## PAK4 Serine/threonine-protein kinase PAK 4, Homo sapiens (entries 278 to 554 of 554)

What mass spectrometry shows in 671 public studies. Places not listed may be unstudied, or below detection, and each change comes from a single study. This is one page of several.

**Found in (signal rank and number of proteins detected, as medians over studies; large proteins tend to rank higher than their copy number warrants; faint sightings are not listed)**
ChiPS4 cells; rank 2600 of 3900 (1 study)
brain microvascular endothelial cells; rank 3100 of 5300 (3 studies, 2700 to 3700)
AC16 cells (Homo sapiens with Severe acute respiratory syndrome coronavirus 2); rank 2800 of 4400 (1 study)
lung microvascular endothelial cells; rank 2900 of 4600 (1 study)
adrenal gland; rank 3500 of 6900 (2 studies, 3100 to 4000)
pancreatic tumor; rank 3900 of 8200 (2 studies, 3000 to 4700)
GSC456 glioblastoma stem cells; rank 3600 of 7000 (1 study)
mammary xenograft tumor (Homo sapiens with Mus musculus); rank 3800 of 8100 (1 study)
RPE1 cells; rank 2900 of 4600 (3 studies, 1800 to 3400)
U937 cells; rank 3500 of 6800 (2 studies, 3200 to 3900)
substantia nigra; rank 3100 of 5200 (1 study)
OKF6/TERT1 cells; rank 2800 of 4100 (1 study)
SK-OV-3 cells; rank 3000 of 4800 (3 studies, 2000 to 3300)
SET-2 cells; rank 3300 of 5900 (1 study)
colon; rank 3200 of 5600 (2 studies, 2700 to 3800)
mesenchymal stem cells; rank 3700 of 7200 (2 studies, 3100 to 4300)
jejunal enterocytes; rank 3400 of 6200 (1 study)
MEL202 R625G-DEG cells; rank 3900 of 7900 (1 study)
JHOC-5 cells; rank 3600 of 6900 (2 studies, 3300 to 4000)
telencephalic organoids; rank 3300 of 5900 (1 study)
astrocytes (Homo sapiens with Severe acute respiratory syndrome coronavirus 2); rank 3300 of 5600 (1 study)
proximal tubular epithelial cells; rank 3500 of 6400 (1 study)
choroid plexus organoids; rank 3500 of 6300 (1 study)
A375 cells; rank 3400 of 6000 (12 studies, middle half 2700 to 3600)
HCT-15 cells; rank 3200 of 5400 (1 study)
HFFF-TERT fibroblasts (Homo sapiens with Human betaherpesvirus 5); rank 3900 of 7800 (1 study)
cultured breast cell line; rank 3700 of 6900 (1 study)
MV4-11 cells; rank 4000 of 8400 (2 studies, 3100 to 4900)
pluripotent stem cell-derived neurons; rank 2800 of 4100 (1 study)
Merkel cell carcinoma xenograft tumor (Homo sapiens with Mus musculus); rank 4600 of 11000 (1 study)
A2780 cells; rank 3800 of 7300 (3 studies, 3400 to 4400)
skin organoid epidermis; rank 3700 of 7100 (1 study)
MDA-MB-231-LM2 cells; rank 3300 of 5600 (1 study)
embryoid bodies; rank 3800 of 7200 (1 study)
HFF-1 cells; rank 3800 of 7200 (2 studies, 3300 to 4200)
HPAC cells; rank 3500 of 6100 (1 study)
SUM159PT cells; rank 3500 of 6000 (4 studies, 2200 to 3900)
cancer-associated fibroblasts; rank 3700 of 6700 (2 studies, 3200 to 4200)
PEO1 cells; rank 3600 of 6300 (1 study)
DU145 cells; rank 3600 of 6200 (2 studies, 2800 to 4300)
astrocytes (Homo sapiens with Human immunodeficiency virus 1 with Severe acute respiratory syndrome coronavirus 2); rank 3400 of 5600 (1 study)
IGROV1 cells; rank 3300 of 5200 (1 study)
astrocytes; rank 3400 of 5600 (1 study)
dermal fibroblasts; rank 3600 of 6400 (3 studies, 3500 to 3800)
colorectal adenoma; rank 3300 of 5200 (2 studies, 3200 to 3400)
NCI-H1975 cells; rank 4100 of 7900 (1 study)
cholangiocytes; rank 3900 of 7500 (1 study)
esophagus; rank 3500 of 5900 (2 studies, 3300 to 3700)
KMS-34 cells; rank 3100 of 4700 (1 study)
LM3 cells; rank 3300 of 5300 (1 study)
fibroblasts; rank 3800 of 7000 (4 studies, 2200 to 4700)
OCI-Ly1 cells; rank 4100 of 7900 (1 study)
articular chondrocytes; rank 3900 of 7200 (1 study)
HEK293T cells (Homo sapiens with Severe acute respiratory syndrome coronavirus 2); rank 3300 of 5200 (1 study)
iPSC-derived astrocytes (Homo sapiens with JC polyomavirus); rank 4000 of 7600 (1 study)
MEG-01 cells; rank 4000 of 7400 (1 study)
H4 cells; rank 3300 of 5100 (1 study)
OVCAR-8 cells; rank 3600 of 6000 (1 study)
white matter; rank 3900 of 6900 (1 study)
sperm; rank 3300 of 5000 (3 studies, 1600 to 4000)
HMC3 cells; rank 4200 of 8100 (2 studies, 3100 to 5300)
DLD-1 cells; rank 4400 of 8900 (3 studies, 4300 to 5600)
SNU-423 cells; rank 3800 of 6600 (1 study)
KM12C cells; rank 3900 of 6800 (1 study)
THP-1 cells; rank 3700 of 6200 (3 studies, 3500 to 4100)
BT-549 cells; rank 4100 of 7500 (1 study)
N/TERT keratinocytes; rank 3200 of 4700 (1 study)
U1 cells (Homo sapiens with Human immunodeficiency virus 1); rank 3800 of 6400 (1 study)
RC-K8 cells; rank 4200 of 7800 (1 study)
T-ALL cells; rank 4100 of 7500 (1 study)
KM12SM cells; rank 3900 of 6700 (1 study)
tumor pericytes; rank 3600 of 5600 (1 study)
pancreatic stroma; rank 3500 of 5300 (1 study)
prefrontal cortex; rank 4500 of 8500 (1 study)
metastatic pancreatic ductal adenocarcinoma tumor; rank 4000 of 7000 (1 study)
NALM-6 cells; rank 4400 of 8100 (1 study)
MOLT-4 cells; rank 3400 of 5000 (1 study)
NCI-H929 cells; rank 4500 of 8500 (1 study)
breast; rank 4000 of 6600 (2 studies, 3000 to 5000)
foreskin fibroblasts; rank 4200 of 7200 (1 study)
differentiated neural progenitor cells; rank 3800 of 5900 (1 study)
Ramos cells; rank 4000 of 6700 (2 studies, 4000 to 4100)
KBM-7 cells; rank 4300 of 7500 (1 study)
SK-MEL-2 cells; rank 4000 of 6600 (1 study)
double-positive cells; rank 3800 of 5800 (1 study)
exocrine pancreas parenchyma; rank 3900 of 5900 (1 study)
organotypic epidermis; rank 4200 of 6700 (1 study)
H460 cells; rank 4200 of 6500 (1 study)
cortical organoids; rank 4000 of 6100 (1 study)
SEM cells; rank 4700 of 8100 (1 study)
Ewing sarcoma xenograft tumors (Homo sapiens with Mus musculus); rank 3900 of 5600 (1 study)
AML cells; rank 4200 of 6600 (1 study)
HL-60 cells; rank 4000 of 5900 (1 study)
MRC-5 cells (Homo sapiens with Simian adenovirus Y25 with Severe acute respiratory syndrome coronavirus 2); rank 4000 of 5900 (1 study)
MRC-5 cells; rank 4100 of 5900 (1 study)
KG-1a cells; rank 4100 of 6000 (1 study)
valve interstitial cells; rank 4700 of 7600 (1 study)
JJN-3 cells; rank 5000 of 8400 (1 study)
iPSC-derived endothelial cells; rank 4500 of 6700 (1 study)
1BR3-hTERT cells; rank 4700 of 7400 (1 study)
CD34+ hematopoietic stem/progenitor cells; rank 4600 of 7000 (1 study)
jejunal mucosa; rank 4500 of 6400 (1 study)
THP-1 macrophages; rank 4700 of 7100 (1 study)
synovial membrane; rank 4700 of 7000 (1 study)
THP-1 macrophages (Homo sapiens with Vaccinia virus); rank 4900 of 7200 (1 study)
head and neck squamous cell carcinoma tumor; rank 5500 of 9200 (1 study)
OV231 cells; rank 4900 of 7200 (1 study)
liver metastasis; rank 4900 of 7000 (1 study)
LP-1 cells; rank 5400 of 8100 (1 study)
MM.1S cells; rank 5500 of 8300 (1 study)
HMy2.C1R cells; rank 5300 of 7700 (1 study)
KCNR cells; rank 5800 of 8700 (1 study)
lymphoma cell lines; rank 6000 of 9100 (1 study)
MAST109 cells; rank 6100 of 8700 (1 study)

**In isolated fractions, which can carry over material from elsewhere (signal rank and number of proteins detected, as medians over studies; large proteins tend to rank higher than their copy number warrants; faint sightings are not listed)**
PANC-1 cells, extracellular vesicles; rank 320 of 2500 (1 study)
HEK293F cells, cytoplasm; rank 830 of 5700 (1 study)
LAPC-4 cells, extracellular vesicles; rank 920 of 5600 (1 study)
HEK293F cells, nucleus; rank 960 of 5100 (1 study)
HIPEC cells, extracellular vesicles; rank 640 of 2200 (1 study)
HEK293 cells, soluble fraction; rank 1000 of 4300 (1 study)
brain white matter, myelin; rank 1100 of 4600 (1 study)
amniotic fluid, extracellular vesicles; rank 960 of 3400 (1 study)
HEK293T cells, extracellular vesicles; rank 1100 of 4200 (1 study)
fibroblasts, organelles (Homo sapiens with Murine respirovirus); rank 1600 of 6700 (1 study)
A549 cells, early endosomes (Homo sapiens with Influenza A virus); rank 1800 of 7400 (1 study)
fibroblasts, organelles; rank 1700 of 6700 (1 study)

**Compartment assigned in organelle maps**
cytosol, including cytoskeleton; HCC827 cells
cytosol; SGBS adipocytes, SGBS preadipocytes
plasma membrane (UniProt gives cytoplasm); THP-1 cells, iNeurons

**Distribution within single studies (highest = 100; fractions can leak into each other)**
HCC1599 cells 100, SUM185PE cells 75, MDA-MB-453 cells 65, HCC1937 cells 61, down to HCC2157 cells 40
UT-7 cells 100, SET-2 cells 69, THP-1 cells 41, KG-1a cells 38, down to HL-60 cells 8
SU.86.86 cells 100, COR-L24 cells 26, TT cells 22, KYSE-270 cells 16
SK-BR-3 cells membranes 100, Caco-2 cells membranes 40, PNT2 cells membranes 21
CAL-33 cells 100, HEK293T cells 82, SK-N-AS cells 71, Jurkat cells 39
Huh7 cells 100, SNU-182 cells 99, PH5CH hepatocytes 91, Hep3B cells 90, down to HuH-1 cells 32
MCF7 cells 100, NCI-H2030 cells 77, LPS141 cells 77, BLM cells 69, down to NCI-H1975 cells 27
PANC-1 cells 100, Panc 10.05 cells 44, MIA PaCa-2 cells 35, AsPC-1 cells 31, down to HPAC cells 16
Huh7 cells 100, SNU-182 cells 98, PH5CH cells 90, Hep3B cells 89, down to HuH-1 cells 32
PANC-1 cells 100, PANC-1 and stellate cell co-culture 68
NIH:OVCAR-3 cells 100, KURAMOCHI cells 48, CaOV3 cells 44, OVSAHO cells 33, down to A2780 cells 15
fractions of neural stem cells: nucleus 100, whole 44, cytosol 33
fractions of MDA-MB-231 cells: small extracellular vesicles 100, motile vesicles 65, blebbisomes 51, large extracellular vesicles 31

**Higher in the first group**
human 22Rv1 prostate cancer cells vs human RWPE-1 benign prostate epithelial cells; 22Rv1 prostate cancer cells vs benign RWPE-1 cells, both in MEM: 2.9× (n=3)
human A549 cells; NS1 G184R vs NS1 G184 virus (dsRNA-binding mutant, F103/M106 background): 1.6× (n=6)
adrenal gland tissue from children; adrenocortical tumour vs normal adrenal tissue: 1.6× (n=32)
surgically resected breast tissue from patients with triple-negative breast cancer; triple-negative breast tumor vs matched adjacent non-tumor tissue: 1.9× (n=9)
human cerebral organoids derived from stem cells; day 70 vs day 0 of differentiation: 1.7× (n=4)
human cerebral organoids derived from stem cells; day 120 vs day 0 of differentiation: 1.7× (n=4)
extracellular vesicles from human HEK-293T cells; TSPAN2 overexpression vs CD63 overexpression: 1.6× (n=3)
human induced pluripotent stem cells 201B7 vs human dermal fibroblasts HDF1388 in culture; iPSC 201B7 vs parental dermal fibroblasts: 2.6× (n=3)
human Ff-I01 iPSCs differentiated into hepatocyte-like cells in 2D culture; day 11 of differentiation vs day 0 iPSCs: 1.4× (n=3)
human Ff-I01 iPSCs differentiated into hepatocyte-like cells in 2D culture; day 13 of differentiation vs day 0 iPSCs: 1.5× (n=3)
human Ff-I01 iPSCs differentiated into hepatocyte-like cells in 2D culture; day 17 of differentiation vs day 0 iPSCs: 1.7× (n=2)
liver tissue from patients with hepatocellular carcinoma; hepatocellular carcinoma tumor vs adjacent non-tumor tissue: 2.7× (n=124)
human LNCaP prostate cancer cells vs human RWPE-1 benign prostate epithelial cells; LNCaP prostate cancer cells vs benign RWPE-1 cells, both in MEM: 2.3× (n=3)
orthotopic tumours from human LNCaP prostate cancer cells grown in the prostate of male nude mice; castration-resistant LNCaP-AI vs hormone-naive LNCaP tumours: 2.3× (n=3)
chromatin fraction of human U2OS cells; H2O2 (60 min) vs untreated: 2.7× (n=4)
urine of adult people; CKD stage 5 vs healthy controls: 22× (n=6)

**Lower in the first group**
human A375 melanoma cells; CR-1-31-B (10 nM, 36 h) vs DMSO: 1.6× (n=4)
human ASC/TERT1 adipose-derived mesenchymal stem cells carrying an empty vector; osteogenic induction for 14 days vs growth medium (day 0), mock control cells: 1.6× (n=3)
human ASC/TERT1 adipose-derived mesenchymal stem cells carrying a control shRNA vector; osteogenic induction for 14 days vs growth medium (day 0), control shRNA cells: 1.5× (n=3)
washed blood platelets from healthy adult volunteers; CRP-XL (10 µg/ml, 5 min) vs resting: 1.5× (n=5)
human BxPC-3 pancreatic ductal adenocarcinoma cells; RS-35d (20 µM, 24 h) vs DMSO vehicle: quantified only in Control (n=3)
10-week cortical organoids differentiated from human induced pluripotent stem cells vs human induced pluripotent stem cells (UCLiOO017-A-1 line); cortical organoids (IDMA medium) vs undifferentiated iPSCs: 4× (n=3)
secreted proteins in conditioned medium of cultured human cells; STM METTL3 inhibitor vs DMSO: 1.4× (n=4)
human HCT116 cells with dTAG-tagged Symplekin; dTAG ligand treatment vs untreated: 3.3× (n=4)
human HEK293T cells; MG132 vs DMSO in complete medium: 1.6× (n=4)
human HMC3 microglial cells; Torin2 (24 h) vs DMSO: 1.7× (n=3)
human HT-1080 fibrosarcoma cells; miR-940 overexpression vs control pre-miR transfection: 4.3× (n=4)
proliferative early-passage human IMR90 lung fibroblasts; Inflachromene (5 days) vs untreated: 2.2× (n=3)
induced hepatocytes differentiated from human iPSCs in culture vs human induced pluripotent stem cells; induced hepatocytes vs iPSCs, both control: 1.6× (n=5)
human hiPSC-derived Ngn2-induced neurons vs human hiPSCs; Ngn2-induced neurons (18 days) vs hiPSCs: 2.6× (n=2)
human iPSC-derived endothelial cells vs human induced pluripotent stem cells; iPSC-derived endothelial cells (day 21) vs undifferentiated iPSCs: 3× (n=3)
human induced pluripotent stem cells differentiated into keratinocytes in culture; passage 0 vs day 17 of differentiation: 1.5× (n=5)
human KOLF2.1J iPSCs differentiated into neurons in culture; day 28 of neuronal differentiation vs undifferentiated iPSCs: 1.6× (n=5)
human jejunal enteroids derived from adult stem cells; apical-out suspension culture vs Matrigel culture, both in differentiation medium for 6 days: 1.9× (n=4)
lysosomes isolated by Lyso-IP from human K562 CRISPRi cells (total lysosomal extract); ATP6V1E1 knockdown vs non-targeting control: 1.7× (n=3)
immortalized human KM155C25 skeletal muscle satellite cells; differentiation day 2 (48 h) vs proliferating myoblasts (day -1): 1.4× (n=3)
immortalized human KM155C25 skeletal muscle satellite cells; differentiation day 3 (72 h) vs proliferating myoblasts (day -1): 1.6× (n=3)
immortalized human KM155C25 skeletal muscle satellite cells; differentiation day 4 (96 h) vs proliferating myoblasts (day -1): 1.6× (n=3)
human MCF7 breast cancer cells; STARD7 shRNA knockdown vs control shRNA: 3.8× (n=3)
human MDA-MB-231 breast cancer cells; palbociclib (7 days) vs DMSO, in serum-containing medium: 1.3× (n=2)
human MDA-MB-231 triple-negative breast cancer cells; radioresistant vs parental (radiosensitive): 1.7× (n=3)
human PaTu-8902 pancreatic cancer cells; 500 nM brequinar (7 days) vs DMSO: 1.5× (n=3)
human PaTu-8902 pancreatic cancer cells; 5 uM brequinar (7 days) vs DMSO: 1.7× (n=3)
human SW620 colorectal adenocarcinoma cells vs human SW480 colorectal adenocarcinoma cells; SW620 vs SW480 cells: 1.7× (n=3)
intact dorsal forebrain-enriched telencephalic organoids grown from human H9 embryonic stem cells; day 60 vs day 40: 1.3× (n=3)
intact dorsal forebrain-enriched telencephalic organoids grown from human H9 embryonic stem cells; day 90 vs day 60: 1.3× (n=3)
PMA-differentiated human THP-1 macrophages vs human THP-1 cells; PMA-differentiated M0 macrophages vs undifferentiated THP-1 monocytes: 2.1× (n=3)
tissue-engineered human veins; reconditioning with whole blood vs decellularized: 1.3× (n=15)
human WI-38 fibroblast cells; aging vs control: 2×

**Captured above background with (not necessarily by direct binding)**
streptavidin pull-downs of biotinylated proteins from CD9-knockout human A549 lung epithelial cells; CD9-TurboID vs cytosolic TurboID, 60 min biotin: 3.7× (n=3)
streptavidin pull-downs of biotinylated proteins from CD9-knockout human A549 lung epithelial cells; CD9-TurboID vs cytosolic TurboID, 240 min biotin: 5.2× (n=3)
human cells expressing BirA-FLAG fusion proteins, biotin-labelled proteins; EIF4A2-BirA-FLAG BioID vs empty BirA-FLAG BioID: 4.4× (n=2)
BirA*-FLAG bait BioID streptavidin pull-downs from human Flp-In T-REx 293 cells; Kir2.1 wild-type BioID vs transmembrane control BioID: 5.1× (n=3)
streptavidin pull-downs of biotinylated proteins from human HEK293 Flp-In T-REx cells carrying BirA*-FLAG-HDLBP; BirA*-FLAG-HDLBP induced (doxycycline) vs uninduced, both with biotin: quantified only in HDLBP BioID (n=2)
streptavidin pull-downs of biotinylated proteins from human HEK293 Flp-In T-REx cells; BioID2-RPA1 pull-down vs parental cells without bait, untreated: quantified only in RPA1 untreated (n=3)
streptavidin pull-downs of miniTurbo proximity labelling in human Flp-In T-REx 293 cells; LYN-miniTurbo pull-down vs GFP-miniTurbo, both DMSO: 3.3× (n=3)
Strep pull-downs from human HEK Flp-In T-REx cells expressing MIA40-Strep vs Strep pull-downs from human HEK Flp-In T-REx cells expressing no bait (mock); MIA40-Strep pull-down vs mock control pull-down: 8× (n=8)
BioID streptavidin pull-downs from human HEK293T cells; TRMT112-BirA* pull-down vs BirA* alone: 4.6× (n=5)
streptavidin-bead pull-downs from human HEK293T cell lysate; nucleosome pull-down vs empty beads: quantified only in nucleosome (n=3)
anti-HA pull-downs from human HepG2-NTCP cells transfected with empty vector or HA-tagged hepatitis B virus core protein; HBc-HA pull-down vs empty vector control pull-down: quantified only in HBc-HA (n=3)
GFP-Trap pull-downs from human hTERT-RPE1 cells stably expressing GFP-WDFY2 vs GFP-Trap pull-downs from human hTERT-RPE1 cells stably expressing GFP; GFP-WDFY2 pull-down vs GFP alone: quantified only in GFP-WDFY2 (n=3)
RIME pull-downs from human MCF-7 cells; TRIM24 pull-down vs IgG: 2.6× (n=4)
XO44 probe pull-downs from human MV4-11 cells; 1 µM XO44 probe vs no probe (DMSO only): quantified only in Probe only (n=2)
streptavidin pull-downs from a human pancreatic cell line (KP4, Suit-2 or h6c7) expressing BirA* constructs; BirA*-KRasG12V pull-down vs BirA* alone, cells on plastic dishes: 7.6× (n=3)
streptavidin pull-downs from human U87MG glioma cells; surface-biotinylated capture vs control capture, normoxia: 8.2× (n=3)
streptavidin pull-downs from human U87MG glioma cells; surface-biotinylated capture vs control capture, hypoxia: 6.2× (n=3)
streptavidin pull-downs from human U87MG glioma cells; endocytosed biotinylated capture vs control capture, normoxia: 4× (n=3)
streptavidin pull-downs from human U87MG glioma cells; endocytosed biotinylated capture vs control capture, hypoxia: 3.7× (n=3)

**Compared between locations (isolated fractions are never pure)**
Homo sapiens; immortalized HCMEC/D3 cells vs primary HBMVEC: 1.8× lower (n=3)
Homo sapiens; HCT116 vs HCT15 cells, both with BSA vehicle: 2.2× higher (n=6)
Homo sapiens; HepG2 cells vs PH5CH hepatocytes: 1.9× lower (n=3)
Homo sapiens; HT-29 cells vs iPSCs: 1.5× higher (n=3)
Homo sapiens; KURAMOCHI vs NIHOVCAR3 cells: 2× lower (n=6)
human neural stem cells; nucleus vs whole cell input: 2.2× higher (n=4)
human neural stem cells; nucleus vs cytosol: 3× higher (n=4)
Homo sapiens; PC3 vs 22RV1 cells, both vehicle controls in full medium: 2.3× lower (n=2)
human SW620 colorectal cancer cells; small extracellular vesicles vs cell lysate: quantified only in SW620 sEV (n=3)

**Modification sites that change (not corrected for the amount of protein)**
S104 phosphorylation (O96013): human cardiac myocytes (HCM) in culture; 10% serum (10 min) vs untreated: 1.5× higher (n=4)
S104 phosphorylation (O96013): human NCI-H358 lung cancer cells; MRTX1257 (72 h) vs DMSO: 1.4× lower (n=4)
S104 phosphorylation (O96013): human foreskin fibroblast HFF-1 cells; monkeypox virus infection (24 h) vs mock: 2.9× lower (n=5)
S104 phosphorylation (O96013): human retinal pigment epithelial cells; USP7 inhibitor (4 h) vs untreated: 1.5× higher (n=2)
S148 phosphorylation (O96013): human 59M ovarian cancer cells; CT45 siRNA vs control siRNA, carboplatin: 1.7× lower (n=4)
S148 phosphorylation (O96013): human A549-ACE2 cells; SARS-CoV-2 infection (24 h) vs mock: 1.8× lower (n=3)
S148 phosphorylation (O96013): washed blood platelets from healthy adult volunteers; CRP-XL (10 µg/ml, 5 min) vs resting: 1.8× higher (n=5)
S148 phosphorylation (O96013): human D425 medulloblastoma cells; Prostetin (250 nM, 1 h) vs DMSO, both stimulated with bFGF: 1.5× lower (n=3)
S148 phosphorylation (O96013): human HaCaT cells; 10% serum (10 min) vs untreated: 2.8× lower (n=4)
S148 phosphorylation (O96013): human OVCAR5 ovarian cancer cells; cisplatin for 24 h vs untreated, V5-CT45 cells: 1.7× lower (n=4)
S148 phosphorylation (O96013): human OVCAR-8 ovarian cancer cells; brigatinib (2.5 µM, 24 h) vs untreated: 1.7× higher (n=3)
S148 phosphorylation (O96013): human retinal pigment epithelial cells; okadaic acid vs untreated: 1.5× higher (n=3)
S148 phosphorylation (O96013): human RPE-1 retinal pigment epithelial cells; DYRK1A(WT)-SFB overexpression vs parental: 1.5× lower (n=4)
S148 phosphorylation (O96013): human pluripotent stem cells differentiating into cerebral organoids; 4 days vs 0 min of differentiation: 1.4× lower (n=4)
S167 phosphorylation (O96013): human retinal pigment epithelial cells; USP7 inhibitor (2 h) vs untreated: 1.5× higher (n=3)
S167 phosphorylation (O96013): human retinal pigment epithelial cells; okadaic acid vs untreated: 1.7× higher (n=3)
S167 phosphorylation (O96013): human RPE-1 retinal pigment epithelial cells; DYRK1A(WT)-SFB overexpression vs parental: 1.5× lower (n=4)
S167 phosphorylation (O96013): human RPE-1 retinal pigment epithelial cells; kinase-dead DYRK1A(K188R)-SFB vs wild-type DYRK1A-SFB overexpression: 1.4× higher (n=4)
S173 phosphorylation (O96013): human retinal pigment epithelial cells; USP7 inhibitor (2 h) vs untreated: 1.3× higher (n=3)
S173 phosphorylation (O96013): human retinal pigment epithelial cells; okadaic acid vs untreated: 1.7× higher (n=3)
S181 phosphorylation (O96013): washed blood platelets from healthy adult volunteers; CRP-XL (10 µg/ml, 5 min) vs resting: 1.9× higher (n=5)
S181 phosphorylation (O96013): human D425 medulloblastoma cells; Prostetin (250 nM, 1 h) vs DMSO, both stimulated with bFGF: 1.4× lower (n=3)
S181 phosphorylation (O96013): human DLD-1 cells; 10% serum (10 min) vs untreated: 1.7× higher (n=4)
S181 phosphorylation (O96013): human HMEC-1 microvascular endothelial cells; calcium ionophore-derived EVs (30 min) vs PBS: 1.9× lower (n=3)
S181 phosphorylation (O96013): human Jurkat T cells; activation for 6 h vs unstimulated: 1.5× lower (n=3)
S181 phosphorylation (O96013): human MDA-MB-231 breast cancer cells; 500 nM HSND80 (4 h) vs DMSO: 2× lower (n=4)
S181 phosphorylation (O96013): human retinal pigment epithelial cells; USP7 inhibitor (4 h) vs untreated: 1.7× lower (n=2)
S181 phosphorylation (O96013): differentiated human SGBS adipocytes at day 12; 2 µM rosiglitazone vs solvent control: 1.5× higher (n=4)
S258 phosphorylation (O96013): human ML-1 cells; 10% serum (10 min) vs untreated: 72× lower (n=4)
S267 phosphorylation (O96013): human cardiac myocytes (HCM) in culture; 10% serum (10 min) vs untreated: 2.3× lower (n=4)
S267 phosphorylation (O96013): human DLD-1 cells; 10% serum (10 min) vs untreated: 1.8× lower (n=4)
S267 phosphorylation (O96013): human ML-1 cells; 10% serum (10 min) vs untreated: 1.5× lower (n=4)
S291 phosphorylation (O96013): human cardiac myocytes (HCM) in culture; 10% serum (10 min) vs untreated: 2× lower (n=4)
S291 phosphorylation (O96013): human HaCaT cells; 10% serum (10 min) vs untreated: 1.6× lower (n=4)
S291 phosphorylation (O96013): human MIA PaCa-2 pancreatic cancer cells; MRTX1257 (24 h) vs DMSO: 1.4× lower (n=4)
S291 phosphorylation (O96013): human SW-480 colorectal adenocarcinoma cells; LB-100 (4 µM, 12 h) vs untreated: 1.8× higher (n=4)
S41 phosphorylation (O96013): human BT-474 cells; 10% serum (10 min) vs untreated: 3.3× lower (n=4)
S41 phosphorylation (O96013): human cardiac myocytes (HCM) in culture; 10% serum (10 min) vs untreated: 2.1× lower (n=4)
S41 phosphorylation (O96013): human retinal pigment epithelial cells; USP7 inhibitor (4 h) vs untreated: 2× higher (n=2)
S41 phosphorylation (O96013): human retinal pigment epithelial cells; okadaic acid vs untreated: 1.7× higher (n=3)
S474 phosphorylation (O96013): human H1975 lung adenocarcinoma cells; osimertinib-resistant AZR4 vs sensitive parental, both treated with 50 nM osimertinib for 1 h: 2.8× higher (n=3)
S474 phosphorylation (O96013): human OVCAR5 ovarian cancer cells; cisplatin for 24 h vs untreated, V5 control cells: 2.3× lower (n=4)
S474 phosphorylation (O96013): human OVCAR5 ovarian cancer cells; cisplatin for 24 h vs untreated, V5-CT45 cells: 3.5× lower (n=4)
S474 phosphorylation (O96013): human PANC-1 pancreatic carcinoma cells; vvDD-IL2 vaccinia virus infection vs mock: 1.8× lower (n=4)
S474 phosphorylation (O96013): human SW837 colorectal cancer cells; MRTX1257 (72 h) vs DMSO: 1.4× lower (n=4)
S97 and/or S99 phosphorylation (O96013): human retinal pigment epithelial cells; okadaic acid vs untreated: 1.9× higher (n=3)
S97 and/or S99 and/or S104 phosphorylation (O96013): differentiated human SGBS adipocytes at day 12; 2 µM rosiglitazone vs solvent control: 2.1× lower (n=4)
S97 and/or S99 and/or S104 phosphorylation (O96013): differentiated human SGBS adipocytes at day 12 vs human SGBS preadipocytes; differentiated adipocytes (solvent) vs preadipocytes: 1.9× higher (n=4)
S99 phosphorylation (O96013): human 59M ovarian cancer cells; CT45 siRNA vs control siRNA, untreated: 1.9× higher (n=4)
S99 phosphorylation (O96013): human cardiac myocytes (HCM) in culture; 10% serum (10 min) vs untreated: 1.5× higher (n=4)
S99 phosphorylation (O96013): human foreskin fibroblast HFF-1 cells; monkeypox virus infection (24 h) vs mock: 3× lower (n=5)
T187 phosphorylation (O96013): human pluripotent stem cells differentiating into cerebral organoids; 4 days vs 0 min of differentiation: 1.6× lower (n=4)
T187 phosphorylation (O96013): human pluripotent stem cells differentiating into cerebral organoids; 8 days vs 0 min of differentiation: 1.5× lower (n=4)
T207 phosphorylation (O96013): human D425 medulloblastoma cells; Prostetin (250 nM, 1 h) vs DMSO, both stimulated with bFGF: 1.6× lower (n=3)
T207 phosphorylation (O96013): human PANC-1 pancreatic carcinoma cells; vvDD-IL2 vaccinia virus infection vs mock: 1.5× lower (n=4)
T207 phosphorylation (O96013): human retinal pigment epithelial cells; USP7 inhibitor (2 h) vs untreated: 1.3× lower (n=3)
T207 phosphorylation (O96013): human retinal pigment epithelial cells; USP7 inhibitor (4 h) vs untreated: 1.6× lower (n=2)
T207 phosphorylation (O96013): human T24 bladder cancer cells; hypoxia and glucose deprivation vs normoxia and glucose-replete: 2.5× lower (n=3)